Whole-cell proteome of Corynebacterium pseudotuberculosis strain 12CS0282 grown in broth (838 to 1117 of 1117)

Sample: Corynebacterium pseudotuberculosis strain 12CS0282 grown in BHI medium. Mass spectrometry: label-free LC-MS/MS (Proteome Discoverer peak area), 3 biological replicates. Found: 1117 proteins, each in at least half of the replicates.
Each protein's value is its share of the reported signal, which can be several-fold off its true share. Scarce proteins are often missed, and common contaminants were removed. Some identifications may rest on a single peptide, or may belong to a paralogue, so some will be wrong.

3-isopropylmalate dehydratase small subunit (cp12CS0282_01843): 67 ppm; Monoacylglycerol lipase (cp12CS0282_00953): 66 ppm; ABC transporter ATP-binding protein YtrB (cp12CS0282_00002): 65 ppm; UvrABC system protein B (cp12CS0282_01818): 65 ppm; Protein-lysine deacetylase (cp12CS0282_01145): 64 ppm; Phosphate-specific transport system accessory protein PhoU (cp12CS0282_01023): 63 ppm; hypothetical protein (cp12CS0282_00356): 63 ppm; putative membrane protein (cp12CS0282_00746): 63 ppm; Bifunctional (p)ppGpp synthase/hydrolase RelA (cp12CS0282_01255): 62 ppm; Putative decaprenylphosphoryl-5-phosphoribose phosphatase (cp12CS0282_00763): 61 ppm; DNA repair protein RadA (cp12CS0282_00963): 61 ppm; putative protein (cp12CS0282_01535): 61 ppm; Nicotinate-nucleotide--dimethylbenzimidazole phosphoribosyltransferase (cp12CS0282_01523): 60 ppm; Release factor glutamine methyltransferase (cp12CS0282_01918): 60 ppm; putative peptidase (cp12CS0282_01997): 59 ppm; Putative metal chaperone YciC (cp12CS0282_01375): 59 ppm; putative protein (cp12CS0282_01054): 59 ppm; Glycerol-3-phosphate dehydrogenase (cp12CS0282_01841): 59 ppm; hypothetical protein (cp12CS0282_00182): 59 ppm; hypothetical protein (cp12CS0282_00797): 58 ppm; hypothetical protein (cp12CS0282_01976): 57 ppm.
HTH-type transcriptional regulator RamB (cp12CS0282_00352): 57 ppm; Diaminopimelate decarboxylase (cp12CS0282_01925): 56 ppm; Biotin synthase (cp12CS0282_00161): 56 ppm; hypothetical protein (cp12CS0282_00136): 56 ppm; Riboflavin biosynthesis protein RibF (cp12CS0282_01359): 55 ppm; Acyl carrier protein (cp12CS0282_01596): 55 ppm; hypothetical protein (cp12CS0282_00823): 55 ppm; Glutamyl-tRNA reductase (cp12CS0282_00381): 55 ppm; hypothetical protein (cp12CS0282_02031): 55 ppm; Cytidylate kinase (cp12CS0282_01062): 55 ppm; hypothetical protein (cp12CS0282_00024): 55 ppm; hypothetical protein (cp12CS0282_00689): 55 ppm; 30S ribosomal protein S6 (cp12CS0282_00014): 55 ppm; Molybdopterin molybdenumtransferase 1 (cp12CS0282_02094): 54 ppm; hypothetical protein (cp12CS0282_00360): 53 ppm; putative ABC transporter ATP-binding protein YejF (cp12CS0282_02136): 52 ppm; hypothetical protein (cp12CS0282_00502): 52 ppm; Cytochrome bc1 complex cytochrome b subunit (cp12CS0282_01513): 52 ppm; hypothetical protein (cp12CS0282_00184): 52 ppm; Urease accessory protein UreF (cp12CS0282_00806): 52 ppm; ECF RNA polymerase sigma factor SigH (cp12CS0282_00645): 51 ppm.
hypothetical protein (cp12CS0282_01108): 51 ppm; Exopolyphosphatase 2 (cp12CS0282_02046): 50 ppm; hypothetical protein (cp12CS0282_00039): 50 ppm; hypothetical protein (cp12CS0282_01849): 50 ppm; hypothetical protein (cp12CS0282_00219): 49 ppm; HTH-type transcriptional regulator LutR (cp12CS0282_00257): 49 ppm; 30S ribosomal protein S13 (cp12CS0282_00505): 49 ppm; Riboflavin synthase (cp12CS0282_01203): 49 ppm; Phosphoribosylformylglycinamidine cyclo-ligase (cp12CS0282_01010): 48 ppm; hypothetical protein (cp12CS0282_00173): 48 ppm; hypothetical protein (cp12CS0282_01157): 47 ppm; HTH-type transcriptional regulator SgrR (cp12CS0282_00046): 47 ppm; Transcriptional regulator WhiB4 (cp12CS0282_00313): 47 ppm; Long-chain-aldehyde dehydrogenase (cp12CS0282_00835): 46 ppm; hypothetical protein (cp12CS0282_01329): 45 ppm; hypothetical protein (cp12CS0282_00750): 45 ppm; Nucleoid occlusion factor SlmA (cp12CS0282_02111): 45 ppm; putative nicotinate-nucleotide adenylyltransferase (cp12CS0282_01676): 45 ppm; 30S ribosomal protein S14 (cp12CS0282_02108): 44 ppm; RNA polymerase-binding transcription factor CarD (cp12CS0282_00967): 44 ppm; Universal stress protein (cp12CS0282_00021): 44 ppm.
UDP-N-acetylglucosamine--N-acetylmuramyl-(pentapeptide) pyrophosphoryl-undecaprenol N-acetylglucosamine transferase (cp12CS0282_01485): 44 ppm; 2-succinyl-5-enolpyruvyl-6-hydroxy-3-cyclohexene-1-carboxylate synthase (cp12CS0282_00408): 44 ppm; Octanoyltransferase (cp12CS0282_01533): 43 ppm; Bacitracin export ATP-binding protein BceA (cp12CS0282_01562): 43 ppm; Peptide methionine sulfoxide reductase MsrB (cp12CS0282_01285): 43 ppm; Transcriptional repressor NrdR (cp12CS0282_01316): 43 ppm; Bifunctional NAD(P)H-hydrate repair enzyme Nnr (cp12CS0282_00028): 43 ppm; NAD kinase (cp12CS0282_01048): 42 ppm; Glycine betaine/carnitine/choline-binding protein OpuCC (cp12CS0282_00200): 42 ppm; hypothetical protein (cp12CS0282_01607): 42 ppm; UvrABC system protein C (cp12CS0282_01199): 41 ppm; Signal transduction histidine-protein kinase/phosphatase MprB (cp12CS0282_02102): 41 ppm; hypothetical protein (cp12CS0282_00286): 41 ppm; 3-isopropylmalate dehydratase large subunit (cp12CS0282_01844): 40 ppm; RNA polymerase-associated protein RapA (cp12CS0282_01240): 40 ppm; hypothetical protein (cp12CS0282_02029): 40 ppm; hypothetical protein (cp12CS0282_01301): 39 ppm; IscS-like cysteine desulfurase (cp12CS0282_01893): 39 ppm; Glutamate--tRNA ligase (cp12CS0282_00242): 39 ppm; putative protein YlbL (cp12CS0282_00663): 38 ppm; Galactose-1-phosphate uridylyltransferase (cp12CS0282_01951): 38 ppm.
hypothetical protein (cp12CS0282_00337): 38 ppm; hypothetical protein (cp12CS0282_02119): 38 ppm; Putative DNA-binding proteinA (cp12CS0282_00376): 38 ppm; ATP-dependent DNA helicase UvrD2 (cp12CS0282_00659): 37 ppm; hypothetical protein (cp12CS0282_02133): 37 ppm; Glucosyl-3-phosphoglycerate synthase (cp12CS0282_01978): 37 ppm; HTH-type transcriptional repressor DasR (cp12CS0282_00747): 37 ppm; hypothetical protein (cp12CS0282_00822): 36 ppm; Imidazole glycerol phosphate synthase subunit HisF (cp12CS0282_01444): 36 ppm; putative protein (cp12CS0282_00391): 36 ppm; hypothetical protein (cp12CS0282_01718): 36 ppm; putative arabinosyltransferase C (cp12CS0282_00201): 36 ppm; Putative SOS response-associated peptidase YedK (cp12CS0282_00643): 35 ppm; ATP-dependent DNA helicase RecG (cp12CS0282_01835): 35 ppm; Trehalase (cp12CS0282_00011): 35 ppm; Galactan 5-O-arabinofuranosyltransferase (cp12CS0282_00202): 34 ppm; hypothetical protein (cp12CS0282_00877): 34 ppm; putative protein (cp12CS0282_01580): 34 ppm; hypothetical protein (cp12CS0282_01939): 34 ppm; HTH-type transcriptional repressor AcnR (cp12CS0282_01166): 33 ppm; RNA polymerase-associated protein RapA (cp12CS0282_01942): 33 ppm.
5-keto-D-gluconate 5-reductase (cp12CS0282_00246): 33 ppm; Putative metal ABC transporter substrate-binding protein Hpf (cp12CS0282_00557): 33 ppm; hypothetical protein (cp12CS0282_01763): 32 ppm; putative protein (cp12CS0282_01756): 32 ppm; Serine acetyltransferase (cp12CS0282_01037): 32 ppm; hypothetical protein (cp12CS0282_00752): 32 ppm; Phosphoribosylformylglycinamidine synthase subunit PurS (cp12CS0282_01002): 32 ppm; Penicillin-binding protein A (cp12CS0282_00132): 32 ppm; hypothetical protein (cp12CS0282_02014): 31 ppm; Deoxyribonucleoside regulator (cp12CS0282_00266): 31 ppm; Glutathione-regulated potassium-efflux system protein KefC (cp12CS0282_00657): 31 ppm; hypothetical protein (cp12CS0282_01846): 31 ppm; hypothetical protein (cp12CS0282_01351): 31 ppm; Tuberculostearic acid methyltransferase UfaA1 (cp12CS0282_01098): 31 ppm; D-alanine--poly(phosphoribitol) ligase subunit 1 (cp12CS0282_00682): 31 ppm; hypothetical protein (cp12CS0282_01715): 31 ppm; putative succinyl-diaminopimelate desuccinylase (cp12CS0282_00160): 30 ppm; Transcriptional regulator WhiB1 (cp12CS0282_00647): 30 ppm; Riboflavin biosynthesis protein RibD (cp12CS0282_01204): 30 ppm; hypothetical protein (cp12CS0282_01994): 30 ppm; hypothetical protein (cp12CS0282_00966): 29 ppm.
Release factor glutamine methyltransferase (cp12CS0282_01303): 29 ppm; Ktr system potassium uptake protein A (cp12CS0282_00996): 29 ppm; N-acetyl-gamma-glutamyl-phosphate reductase (cp12CS0282_01803): 29 ppm; putative protein (cp12CS0282_00338): 29 ppm; hypothetical protein (cp12CS0282_00301): 28 ppm; Protein translocase subunit SecD (cp12CS0282_01259): 28 ppm; hypothetical protein (cp12CS0282_00549): 27 ppm; hypothetical protein (cp12CS0282_01127): 27 ppm; Oligopeptide transport ATP-binding protein OppF (cp12CS0282_01662): 27 ppm; Menaquinone reductase (cp12CS0282_00413): 27 ppm; hypothetical protein (cp12CS0282_00353): 27 ppm; Cys-tRNA(Pro)/Cys-tRNA(Cys) deacylase YbaK (cp12CS0282_00644): 26 ppm; hypothetical protein (cp12CS0282_01350): 26 ppm; Dephospho-CoA kinase (cp12CS0282_01820): 26 ppm; hypothetical protein (cp12CS0282_01140): 26 ppm; HTH-type transcriptional regulator SgrR (cp12CS0282_01649): 26 ppm; 3-methylmercaptopropionyl-CoA ligase (cp12CS0282_01921): 26 ppm; hypothetical protein (cp12CS0282_00812): 25 ppm; Phosphoserine phosphatase SerB2 (cp12CS0282_01764): 25 ppm; Phosphatidyl-myo-inositol mannosyltransferase (cp12CS0282_01270): 25 ppm; Macrolide export ATP-binding/permease protein MacB (cp12CS0282_00033): 25 ppm.
hypothetical protein (cp12CS0282_01852): 24 ppm; Ubiquinone/menaquinone biosynthesis C-methyltransferase UbiE (cp12CS0282_01823): 24 ppm; putative Nudix hydrolase NudL (cp12CS0282_00321): 24 ppm; Sec-independent protein translocase protein TatB (cp12CS0282_01967): 24 ppm; 6,7-dimethyl-8-ribityllumazine synthase (cp12CS0282_01201): 24 ppm; hypothetical protein (cp12CS0282_00624): 23 ppm; Mesaconyl-CoA hydratase (cp12CS0282_01247): 23 ppm; hypothetical protein (cp12CS0282_01471): 23 ppm; hypothetical protein (cp12CS0282_00345): 23 ppm; tRNA dimethylallyltransferase (cp12CS0282_01332): 23 ppm; hypothetical protein (cp12CS0282_01965): 23 ppm; Trans-2,3-dihydro-3-hydroxyanthranilate isomerase (cp12CS0282_01830): 23 ppm; Alanine dehydrogenase (cp12CS0282_02141): 23 ppm; Endonuclease 8 1 (cp12CS0282_00027): 23 ppm; hypothetical protein (cp12CS0282_00548): 23 ppm; hypothetical protein (cp12CS0282_00112): 22 ppm; Segregation and condensation protein B (cp12CS0282_01060): 22 ppm; Transcriptional regulatory protein DegU (cp12CS0282_00439): 22 ppm; Hydrolase (cp12CS0282_00839): 22 ppm; hypothetical protein (cp12CS0282_01879): 22 ppm; tRNA(Ile)-lysidine synthase (cp12CS0282_00933): 22 ppm.
hypothetical protein (cp12CS0282_01640): 22 ppm; 30S ribosomal protein S10 (cp12CS0282_00460): 21 ppm; Exodeoxyribonuclease 7 large subunit (cp12CS0282_02020): 21 ppm; Bifunctional adenosylcobalamin biosynthesis protein CobP (cp12CS0282_01522): 21 ppm; Transcriptional regulator MraZ (cp12CS0282_01494): 21 ppm; hypothetical protein (cp12CS0282_00583): 21 ppm; hypothetical protein (cp12CS0282_01839): 20 ppm; hypothetical protein (cp12CS0282_01604): 20 ppm; Oxygen-independent coproporphyrinogen-III oxidase-like protein (cp12CS0282_01629): 20 ppm; hypothetical protein (cp12CS0282_01421): 20 ppm; FMN reductase (NADPH) (cp12CS0282_01244): 20 ppm; Cytochrome c oxidase subunit 1 (cp12CS0282_01768): 19 ppm; hypothetical protein (cp12CS0282_01956): 19 ppm; hypothetical protein (cp12CS0282_01992): 19 ppm; hypothetical protein (cp12CS0282_00278): 19 ppm; Glutamyl-tRNA(Gln) amidotransferase subunit A (cp12CS0282_00742): 18 ppm; hypothetical protein (cp12CS0282_00334): 18 ppm; hypothetical protein (cp12CS0282_00459): 18 ppm; Translation initiation factor IF-3 (cp12CS0282_01811): 18 ppm; putative cardiolipin synthase YwiE (cp12CS0282_00903): 18 ppm; Fe(3+) dicitrate transport ATP-binding protein FecE (cp12CS0282_01071): 18 ppm.
Oligopeptide transport ATP-binding protein OppF (cp12CS0282_00049): 17 ppm; hypothetical protein (cp12CS0282_00297): 17 ppm; Arginine biosynthesis bifunctional protein ArgJ (cp12CS0282_01802): 16 ppm; Mycoredoxin 1 (cp12CS0282_02132): 16 ppm; Isochorismate synthase MenF (cp12CS0282_01696): 16 ppm; tRNA (guanine-N(1)-)-methyltransferase (cp12CS0282_01413): 16 ppm; 2-C-methyl-D-erythritol 2,4-cyclodiphosphate synthase (cp12CS0282_00969): 16 ppm; Signal-transduction histidine kinase senX3 (cp12CS0282_00370): 16 ppm; L-cystine import ATP-binding protein TcyC (cp12CS0282_01829): 16 ppm; NADPH oxidoreductase (cp12CS0282_00639): 16 ppm; Prephenate dehydrogenase (cp12CS0282_00236): 15 ppm; Penicillin-binding protein PbpB (cp12CS0282_01491): 15 ppm; hypothetical protein (cp12CS0282_01161): 15 ppm; hypothetical protein (cp12CS0282_01615): 15 ppm; Monofunctional biosynthetic peptidoglycan transglycosylase (cp12CS0282_00312): 15 ppm; GDP-mannose-dependent monoacylated alpha-(1-6)-phosphatidylinositol monomannoside mannosyltransferase (cp12CS0282_01509): 14 ppm; hypothetical protein (cp12CS0282_01171): 14 ppm; hypothetical protein (cp12CS0282_01388): 14 ppm; tRNA (cytidine(34)-2'-O)-methyltransferase (cp12CS0282_00865): 14 ppm; hypothetical protein (cp12CS0282_02025): 13 ppm; putative lipoprotein (cp12CS0282_01257): 13 ppm.
hypothetical protein (cp12CS0282_00165): 13 ppm; Trehalose monomycolate exporter MmpL3 (cp12CS0282_00778): 13 ppm; Diaminopimelate decarboxylase (cp12CS0282_02142): 13 ppm; N-acetylglucosamine-6-phosphate deacetylase (cp12CS0282_00042): 13 ppm; RNA polymerase sigma factor SigB (cp12CS0282_01305): 13 ppm; hypothetical protein (cp12CS0282_01310): 13 ppm; hypothetical protein (cp12CS0282_02087): 12 ppm; hypothetical protein (cp12CS0282_02028): 12 ppm; Exodeoxyribonuclease III (cp12CS0282_00904): 11 ppm; IMPACT family member YigZ (cp12CS0282_01464): 11 ppm; Oxygen regulatory protein NreC (cp12CS0282_01746): 11 ppm; hypothetical protein (cp12CS0282_01622): 11 ppm; ABC transporter glutamine-binding protein GlnH (cp12CS0282_02115): 11 ppm; putative protein (cp12CS0282_01901): 11 ppm; Ribulose-phosphate 3-epimerase (cp12CS0282_01205): 11 ppm; Proteasome-associated ATPase (cp12CS0282_01124): 11 ppm; hypothetical protein (cp12CS0282_01067): 10 ppm; hypothetical protein (cp12CS0282_00824): 10 ppm; Chromosome partition protein Smc (cp12CS0282_00851): 10 ppm; 4-hydroxy-tetrahydrodipicolinate synthase (cp12CS0282_00050): 10 ppm; hypothetical protein (cp12CS0282_00448): 9.7 ppm.
hypothetical protein (cp12CS0282_01670): 9.7 ppm; Extracellular basic protease (cp12CS0282_01728): 9.5 ppm; putative protein YisK (cp12CS0282_01855): 9.5 ppm; putative ATP-dependent helicase DinG (cp12CS0282_01762): 9.4 ppm; Chromosome partition protein Smc (cp12CS0282_01422): 8.9 ppm; hypothetical protein (cp12CS0282_01702): 8.1 ppm; hypothetical protein (cp12CS0282_00627): 7.9 ppm; hypothetical protein (cp12CS0282_01269): 7.7 ppm; hypothetical protein (cp12CS0282_01164): 7.6 ppm; putative cell wall biosynthesis protein LcpB (cp12CS0282_00740): 7.5 ppm; hypothetical protein (cp12CS0282_01283): 7.3 ppm; putative AAA domain-containing protein (cp12CS0282_01236): 7.3 ppm; 4-hydroxy-tetrahydrodipicolinate reductase (cp12CS0282_01355): 7.1 ppm; hypothetical protein (cp12CS0282_01902): 6.8 ppm; hypothetical protein (cp12CS0282_02147): 6.7 ppm; hypothetical protein (cp12CS0282_01101): 6.7 ppm; 50S ribosomal protein L28 (cp12CS0282_02106): 6.7 ppm; hypothetical protein (cp12CS0282_00582): 6.7 ppm; 50S ribosomal protein L19 (cp12CS0282_01409): 6.6 ppm; hypothetical protein (cp12CS0282_00932): 6.5 ppm; hypothetical protein (cp12CS0282_01946): 6.5 ppm.
Monocarboxylic acid transporter (cp12CS0282_02150): 6.3 ppm; hypothetical protein (cp12CS0282_01767): 6 ppm; Acylphosphatase (cp12CS0282_01423): 5.7 ppm; L-serine dehydratase 1 (cp12CS0282_00480): 5.7 ppm; hypothetical protein (cp12CS0282_01128): 4.8 ppm; hypothetical protein (cp12CS0282_01287): 4.8 ppm; hypothetical protein (cp12CS0282_01717): 4 ppm; hypothetical protein (cp12CS0282_00779): 3.7 ppm; 50S ribosomal protein L33 2 (cp12CS0282_02107): 3.5 ppm; putative oxidoreductase (cp12CS0282_00187): 3.4 ppm; Macrolide export ATP-binding/permease protein MacB (cp12CS0282_00842): 3.3 ppm; hypothetical protein (cp12CS0282_01050): 3.1 ppm; hypothetical protein (cp12CS0282_02022): 2.6 ppm; hypothetical protein (cp12CS0282_01613): 2.3 ppm; Citrate lyase subunit beta-like protein (cp12CS0282_01246): 2.3 ppm; Anthranilate phosphoribosyltransferase (cp12CS0282_00069): 1.6 ppm; L-threonate dehydrogenase (cp12CS0282_00254): 1.4 ppm; hypothetical protein (cp12CS0282_00030): 1.4 ppm; hypothetical protein (cp12CS0282_01433): 0.95 ppm; putative HTH-type transcriptional regulator (cp12CS0282_01874): 0.94 ppm; hypothetical protein (cp12CS0282_00189): 0.83 ppm.
Phosphate regulon transcriptional regulatory protein PhoB (cp12CS0282_00293): 0.62 ppm; hypothetical protein (cp12CS0282_01963): 0.58 ppm; 50S ribosomal protein L29 (cp12CS0282_00469): 0.53 ppm; Fumarate reductase iron-sulfur subunit (cp12CS0282_00355): 0.53 ppm; putative HTH-type transcriptional regulator (cp12CS0282_01083): 0.47 ppm; (2Z,6E)-farnesyl diphosphate synthase (cp12CS0282_02036): 0.47 ppm; hypothetical protein (cp12CS0282_00481): 0.35 ppm.